ATP2B2 (Calcium-transporting ATPase), Sus scrofa

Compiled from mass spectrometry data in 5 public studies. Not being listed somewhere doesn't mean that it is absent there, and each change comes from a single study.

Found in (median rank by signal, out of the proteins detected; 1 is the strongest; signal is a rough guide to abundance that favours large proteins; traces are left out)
caudate nucleus	rank 260 of 5100 (1 study)
cerebral cortex	rank 260 of 4600 (1 study)
longissimus dorsi muscle	rank 2900 of 5100 (1 study)
pituitary gland	rank 4200 of 6400 (1 study)
liver	rank 3900 of 5600 (1 study)

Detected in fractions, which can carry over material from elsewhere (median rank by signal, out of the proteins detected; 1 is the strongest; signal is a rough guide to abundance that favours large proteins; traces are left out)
oviductal fluid, extracellular vesicles	rank 10 of 180 (1 study)

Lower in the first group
6 months vs 0 months old, large-body Lijiang pigs, in longissimus dorsi muscle of large-body Lijiang pigs: 2.1× (n=3)